Proteome of CX3CR1+ macrophages sorted from mouse lumbar dorsal root ganglia contralateral to spared nerve injury (1 to 264 of 1851)

Mice underwent spared nerve injury. In this procedure two of the three terminal branches of the sciatic nerve are cut and the sural branch is left intact. Seven days later, CX3CR1-positive resident macrophages were sorted by flow cytometry from the L3–L5 dorsal root ganglia on the uninjured side, which serves as the control for the injured side. Cells from several mice of both sexes were pooled into one sample.

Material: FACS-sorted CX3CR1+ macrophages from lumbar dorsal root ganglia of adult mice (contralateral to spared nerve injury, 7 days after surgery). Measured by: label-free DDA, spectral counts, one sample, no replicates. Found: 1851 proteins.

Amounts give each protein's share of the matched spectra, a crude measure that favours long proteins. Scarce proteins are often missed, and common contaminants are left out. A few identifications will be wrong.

Actg1 (Actin, cytoplasmic 2): 0.98%; Myh9 (Myosin-9): 0.92%; Ahnak (AHNAK nucleoprotein): 0.87%; H4c1 (Histone H4): 0.65%; Vim (Vimentin): 0.49%; Tln1 (Talin-1): 0.49%; Dync1h1 (Cytoplasmic dynein 1 heavy chain 1): 0.44%; Cltc (Clathrin heavy chain 1): 0.43%; Lmnb1 (Lamin-B1): 0.43%; Plec (Plectin): 0.39%; Hspa5 (Endoplasmic reticulum chaperone BiP): 0.39%; Flna (Filamin-A): 0.38%; Hspa8 (Heat shock cognate 71 kDa protein): 0.37%; Hsp90b1 (Endoplasmin): 0.37%; Msn (Moesin): 0.36%; Hsp90ab1 (Heat shock protein HSP 90-beta): 0.36%.
F13a1 (Coagulation factor XIII A chain): 0.34%; Atp5f1b (ATP synthase F(1) complex catalytic subunit beta, mitochondrial): 0.33%; Lmna (Prelamin-A/C): 0.32%; Lcp1 (Plastin-2): 0.32%; H2bc4 (Histone H2B type 1-C/E/G): 0.3%; Tubb5 (Tubulin beta-5 chain): 0.29%; Glud1 (Glutamate dehydrogenase 1, mitochondrial): 0.28%; H2ac4 (Histone H2A type 1-B): 0.26%; Iqgap1 (Ras GTPase-activating-like protein IQGAP1): 0.26%; Sptan1 (Spectrin alpha chain, non-erythrocytic 1): 0.26%; Gapdh (Glyceraldehyde-3-phosphate dehydrogenase): 0.26%; P4hb (Protein disulfide-isomerase): 0.26%; Pdia3 (Protein disulfide-isomerase A3): 0.25%; Tpr (Nucleoprotein TPR): 0.23%; Atp5f1a (ATP synthase F(1) complex subunit alpha, mitochondrial): 0.22%; Hnrnpa2b1 (Heterogeneous nuclear ribonucleoproteins A2/B1): 0.22%.
Eef1a1 (Elongation factor 1-alpha 1): 0.21%; Myof (Myoferlin): 0.21%; Vcp (Transitional endoplasmic reticulum ATPase): 0.21%; Gdi2 (Rab GDP dissociation inhibitor beta): 0.2%; Numa1 (Nuclear mitotic apparatus protein 1): 0.2%; Eef2 (Elongation factor 2): 0.2%; Rrbp1 (Ribosome-binding protein 1): 0.2%; Actn4 (Alpha-actinin-4): 0.2%; Arpc2 (Actin-related protein 2/3 complex subunit 2): 0.19%; Tkt (Transketolase): 0.19%; Ftl1 (Ferritin light chain 1): 0.19%; Sptbn1 (Spectrin beta chain, non-erythrocytic 1): 0.19%; Asah1 (Acid ceramidase): 0.19%; Eno1 (Alpha-enolase): 0.19%; Tpm3-rs7 (Tropomyosin 3, related sequence 7): 0.19%; Uggt1 (UDP-glucose:glycoprotein glucosyltransferase 1): 0.19%.
Ehd4 (EH domain-containing protein 4): 0.18%; Gm6793 (Heterogeneous nuclear ribonucleoprotein A3): 0.18%; Ap2a2 (AP-2 complex subunit alpha-2): 0.18%; Cbr2 (Carbonyl reductase [NADPH] 2): 0.18%; Tuba1b (Tubulin alpha-1B chain): 0.18%; Dsp (Desmoplakin): 0.18%; Hmgb1 (High mobility group protein B1): 0.18%; Lmnb2 (Lamin-B2): 0.18%; Anxa6 (Annexin A6): 0.18%; Pdia4 (Protein disulfide-isomerase A4): 0.18%; Pkm (Pyruvate kinase PKM): 0.17%; Uba1 (Ubiquitin-like modifier-activating enzyme 1): 0.17%; Eif4a1 (Eukaryotic initiation factor 4A-I): 0.17%; Ctsb (Cathepsin B): 0.17%; Atp1a1 (Sodium/potassium-transporting ATPase subunit alpha-1): 0.16%; Hsp90aa1 (Heat shock protein HSP 90-alpha): 0.16%.
Snx2 (Sorting nexin-2): 0.16%; Hspd1 (60 kDa heat shock protein, mitochondrial): 0.16%; Hnrnpm (Heterogeneous nuclear ribonucleoprotein M): 0.16%; Hadha (Trifunctional enzyme subunit alpha, mitochondrial): 0.16%; Samhd1 (Deoxynucleoside triphosphate triphosphohydrolase SAMHD1): 0.16%; Hnrnpu (Heterogeneous nuclear ribonucleoprotein U): 0.15%; Ifi204 (Interferon-activable protein 204): 0.15%; Ddx5 (Probable ATP-dependent RNA helicase DDX5): 0.15%; Calr (Calreticulin): 0.15%; Actr2 (Actin-related protein 2): 0.15%; Dpysl2 (Dihydropyrimidinase-related protein 2): 0.15%; Hspa9 (Stress-70 protein, mitochondrial): 0.15%; Smc3 (Structural maintenance of chromosomes protein 3): 0.15%; Hnrnpk (Heterogeneous nuclear ribonucleoprotein K): 0.15%; Dhx9 (ATP-dependent RNA helicase A): 0.15%; Dab2 (Disabled homolog 2): 0.14%.
Ywhae (14-3-3 protein epsilon): 0.14%; Mrc1 (Macrophage mannose receptor 1): 0.14%; Ppib (Peptidyl-prolyl cis-trans isomerase B): 0.14%; Anxa2 (Annexin A2): 0.14%; Pfn1 (Profilin-1): 0.14%; Stip1 (Stress-induced-phosphoprotein 1): 0.14%; Smc1a (Structural maintenance of chromosomes protein 1A): 0.14%; Macroh2a1 (Core histone macro-H2A.1): 0.14%; Dnajc13 (DnaJ heat shock protein family (Hsp40) member C13): 0.14%; Gnai2 (Guanine nucleotide-binding protein G(i) subunit alpha-2): 0.14%; Rpn1 (Dolichyl-diphosphooligosaccharide--protein glycosyltransferase subunit 1): 0.14%; Snx5 (Sorting nexin-5): 0.14%; Cndp2 (Cytosolic non-specific dipeptidase): 0.14%; Anxa5 (Annexin A5): 0.14%; Snrnp200 (U5 small nuclear ribonucleoprotein 200 kDa helicase): 0.14%; Actr3 (Actin-related protein 3): 0.14%.
Ganab (Neutral alpha-glucosidase AB): 0.14%; Hcls1 (Hematopoietic lineage cell-specific protein): 0.14%; Gm49368 (Predicted gene, 49368): 0.14%; Rps6ka1 (Ribosomal protein S6 kinase alpha-1): 0.14%; Prpf8 (Pre-mRNA-processing-splicing factor 8): 0.14%; Aldh2 (Aldehyde dehydrogenase, mitochondrial): 0.14%; Cap1 (Adenylyl cyclase-associated protein 1): 0.13%; Gpi (Glucose-6-phosphate isomerase): 0.13%; Gsn (Gelsolin): 0.13%; Snd1 (Staphylococcal nuclease domain-containing protein 1): 0.13%; Pdcd6ip (Programmed cell death 6-interacting protein): 0.13%; Siglec1 (Sialoadhesin): 0.13%; Hexb (Beta-hexosaminidase subunit beta): 0.13%; Pygb (Glycogen phosphorylase, brain form): 0.13%; Efhd2 (EF-hand domain-containing protein D2): 0.13%; Acta1 (Actin, alpha skeletal muscle): 0.13%.
Pnp (Purine nucleoside phosphorylase): 0.13%; Ncl (Nucleolin): 0.13%; Taldo1 (Transaldolase): 0.13%; Fth1 (Ferritin heavy chain): 0.13%; Ckb (Creatine kinase B-type): 0.13%; Parp1 (Poly [ADP-ribose] polymerase 1): 0.13%; Ogdh (2-oxoglutarate dehydrogenase complex component E1): 0.13%; Capza2 (F-actin-capping protein subunit alpha-2): 0.12%; Plbd1 (Phospholipase B-like 1): 0.12%; Dock2 (Dedicator of cytokinesis protein 2): 0.12%; H1-2 (Histone H1.2): 0.12%; Arhgdia (Rho GDP-dissociation inhibitor 1): 0.12%; Acat1 (Acetyl-CoA acetyltransferase, mitochondrial): 0.12%; Ppia (Peptidyl-prolyl cis-trans isomerase A): 0.12%; Anxa3 (Annexin A3): 0.12%; Niban1 (Protein Niban 1): 0.12%.
Hspa4 (Heat shock 70 kDa protein 4): 0.12%; G6pdx (Glucose-6-phosphate 1-dehydrogenase X): 0.12%; Immt (MICOS complex subunit Mic60): 0.12%; Ptbp1 (Polypyrimidine tract-binding protein 1): 0.12%; Cct8 (T-complex protein 1 subunit theta): 0.12%; Ptpn6 (Tyrosine-protein phosphatase non-receptor type 6): 0.12%; Pgk1 (Phosphoglycerate kinase 1): 0.12%; Dnm2 (Dynamin-2): 0.12%; Hbb-bs (Beta-globin): 0.12%; Lrp1 (Prolow-density lipoprotein receptor-related protein 1): 0.12%; Atp2b1 (Plasma membrane calcium-transporting ATPase 1): 0.12%; Hadhb (Trifunctional enzyme subunit beta, mitochondrial): 0.12%; Prdx1 (Peroxiredoxin-1): 0.12%; Inpp5d (Phosphatidylinositol 3,4,5-trisphosphate 5-phosphatase 1): 0.11%; Sfpq (Splicing factor, proline- and glutamine-rich): 0.11%; Sf3b1 (Splicing factor 3B subunit 1): 0.11%.
Picalm (Phosphatidylinositol-binding clathrin assembly protein): 0.11%; Mbp (Myelin basic protein): 0.11%; Aco2 (Aconitate hydratase, mitochondrial): 0.11%; Esyt1 (Extended synaptotagmin-1): 0.11%; Eps15 (Epidermal growth factor receptor substrate 15): 0.11%; Eea1 (Early endosome antigen 1): 0.11%; Rab14 (Ras-related protein Rab-14): 0.11%; Fermt3 (Fermitin family homolog 3): 0.11%; Ap1b1 (AP-1 complex subunit beta-1): 0.11%; Gvin1 (Interferon-induced very large GTPase 1): 0.11%; Ctsd (Cathepsin D): 0.11%; Q91VB8 (Globin domain-containing protein): 0.1%; Npm1 (Nucleophosmin): 0.1%; Hspa1a (Heat shock 70 kDa protein 1A): 0.1%; Fmnl1 (Formin-like protein 1): 0.1%; Aldoa (Fructose-bisphosphate aldolase A): 0.1%.
Atp6v1a (V-type proton ATPase catalytic subunit A): 0.1%; Arf1 (ADP-ribosylation factor 1): 0.1%; H3-3a (Histone H3.3): 0.1%; Wdr1 (WD repeat-containing protein 1): 0.1%; Copa (Coatomer subunit alpha): 0.1%; Cat (Catalase): 0.1%; Rpl6 (Large ribosomal subunit protein eL6): 0.098%; Cct6a (T-complex protein 1 subunit zeta): 0.098%; Iqgap2 (Ras GTPase-activating-like protein IQGAP2): 0.098%; Hnrnpl (Heterogeneous nuclear ribonucleoprotein L): 0.098%; Tpi1 (Triosephosphate isomerase): 0.098%; Cct3 (T-complex protein 1 subunit gamma): 0.098%; Cct2 (T-complex protein 1 subunit beta): 0.098%; Vars1 (Valine--tRNA ligase): 0.098%; Dhx15 (ATP-dependent RNA helicase DHX15): 0.098%; Ptprc (Receptor-type tyrosine-protein phosphatase C): 0.098%.
Pld4 (5'-3' exonuclease PLD4): 0.093%; Arpc1b (Actin-related protein 2/3 complex subunit 1B): 0.093%; Hnrnpa1 (Heterogeneous nuclear ribonucleoprotein A1): 0.093%; Hist2h2aa1 (Histone H2A type 2-A): 0.093%; Khsrp (Far upstream element-binding protein 2): 0.093%; Eftud2 (116 kDa U5 small nuclear ribonucleoprotein component): 0.093%; Kif5b (Kinesin-1 heavy chain): 0.093%; Hmgb2 (High mobility group protein B2): 0.093%; Cyfip1 (Cytoplasmic FMR1-interacting protein 1): 0.093%; Plxnb2 (Plexin-B2): 0.093%; Ddx3x (ATP-dependent RNA helicase DDX3X): 0.093%; Ahcy (Adenosylhomocysteinase): 0.093%; Vwa5a (von Willebrand factor A domain-containing protein 5A): 0.093%; Rab7a (Ras-related protein Rab-7a): 0.093%; Hdlbp (Vigilin): 0.093%; Sdha (Succinate dehydrogenase [ubiquinone] flavoprotein subunit, mitochondrial): 0.093%.
Idh2 (Isocitrate dehydrogenase [NADP], mitochondrial): 0.093%; Rps27a (Ubiquitin-ribosomal protein eS31 fusion protein): 0.093%; Stat1 (Signal transducer and activator of transcription 1): 0.088%; Coro1a (Coronin-1A): 0.088%; Fkbp4 (Peptidyl-prolyl cis-trans isomerase FKBP4): 0.088%; Rps3 (Small ribosomal subunit protein uS3): 0.088%; Mvp (Major vault protein): 0.088%; Vdac1 (Non-selective voltage-gated ion channel VDAC1): 0.088%; Tmpo (Lamina-associated polypeptide 2, isoforms beta/delta/epsilon/gamma): 0.088%; Ldha (L-lactate dehydrogenase A chain): 0.088%; Atp6v1b2 (V-type proton ATPase subunit B, brain isoform): 0.088%; Ctsa (Lysosomal protective protein): 0.088%; Cnp (2',3'-cyclic-nucleotide 3'-phosphodiesterase): 0.088%; Rab2a (Ras-related protein Rab-2A): 0.088%; Cpq (Carboxypeptidase Q): 0.088%; Hp1bp3 (Heterochromatin protein 1-binding protein 3): 0.088%.
Eprs1 (Bifunctional glutamate/proline--tRNA ligase): 0.088%; Psme1 (Proteasome activator complex subunit 1): 0.088%; Sf3a1 (Splicing factor 3A subunit 1): 0.088%; Eif3a (Eukaryotic translation initiation factor 3 subunit A): 0.088%; Lyn (Tyrosine-protein kinase Lyn): 0.088%; Nefm (Neurofilament medium polypeptide): 0.088%; Fasn (Fatty acid synthase): 0.088%; Cpa3 (Mast cell carboxypeptidase A): 0.083%; Aldh9a1 (4-trimethylaminobutyraldehyde dehydrogenase): 0.083%; Rab11fip5 (Rab11 family-interacting protein 5): 0.083%; Nsf (Vesicle-fusing ATPase): 0.083%; Ddx39b (Spliceosome RNA helicase Ddx39b): 0.083%; Tmem43 (Transmembrane protein 43): 0.083%; Canx (Calnexin): 0.083%; Rcc2 (Protein RCC2): 0.083%; Gaa (Lysosomal alpha-glucosidase): 0.083%.
Acadm (Medium-chain specific acyl-CoA dehydrogenase, mitochondrial): 0.083%; Cyrib (CYFIP-related Rac1 interactor B): 0.083%; Rnf213 (E3 ubiquitin-protein ligase RNF213): 0.083%; Rps18 (Small ribosomal subunit protein uS13): 0.083%; Itsn1 (Intersectin-1): 0.083%; Pabpc1 (Polyadenylate-binding protein 1): 0.083%; Ehd1 (EH domain-containing protein 1): 0.083%; Nucb1 (Nucleobindin-1): 0.083%; Syk (Tyrosine-protein kinase SYK): 0.083%; Myo1g (Unconventional myosin-Ig): 0.083%; Dctn1 (Dynactin subunit 1): 0.083%; Tagln2 (Transgelin-2): 0.083%; Hexa (Beta-hexosaminidase subunit alpha): 0.083%; Hnrnpd (Heterogeneous nuclear ribonucleoprotein D0): 0.083%; Dars1 (Aspartate--tRNA ligase, cytoplasmic): 0.083%; Ruvbl2 (RuvB-like 2): 0.083%.
Elavl1 (ELAV-like protein 1): 0.083%; Myo18a (Unconventional myosin-XVIIIa): 0.083%; Sf3b3 (Splicing factor 3B subunit 3): 0.083%; Ywhah (14-3-3 protein eta): 0.083%; Nono (Non-POU domain-containing octamer-binding protein): 0.083%; Vps26a (Vacuolar protein sorting-associated protein 26A): 0.083%; Coro7 (Coronin-7): 0.078%; Hmox2 (Heme oxygenase 2): 0.078%; Atic (Bifunctional purine biosynthesis protein ATIC): 0.078%; Lbr (Delta(14)-sterol reductase LBR): 0.078%; Syncrip (Heterogeneous nuclear ribonucleoprotein Q): 0.078%; Pak2 (Serine/threonine-protein kinase PAK 2): 0.078%; Mgl2 (Macrophage galactose N-acetyl-galactosamine specific lectin 2): 0.078%; Hnrnpul2 (Heterogeneous nuclear ribonucleoprotein U-like protein 2): 0.078%; Pgam1 (Phosphoglycerate mutase 1): 0.078%; Rpl4 (Large ribosomal subunit protein uL4): 0.078%.
Uqcrc2 (Cytochrome b-c1 complex subunit 2, mitochondrial): 0.078%; Calm1 (Calmodulin-1): 0.078%; Pdhb (Pyruvate dehydrogenase E1 component subunit beta, mitochondrial): 0.078%; Pdia6 (Protein disulfide-isomerase A6): 0.078%; Pip4k2a (Phosphatidylinositol 5-phosphate 4-kinase type-2 alpha): 0.078%; Chd4 (Chromodomain-helicase-DNA-binding protein 4): 0.078%; Usp5 (Ubiquitin carboxyl-terminal hydrolase 5): 0.078%; Matr3 (Matrin-3): 0.078%.

Alongside abundant cytoskeletal, nuclear and chaperone proteins, the leukocyte actin-bundling protein plastin-2 (Lcp1) and coagulation factor XIII A chain (F13a1) rank high. F13a1 is typical of tissue-resident macrophages. Because the cells were sorted from whole ganglia, some material from neighbouring glia or nerve fibres may come along with them.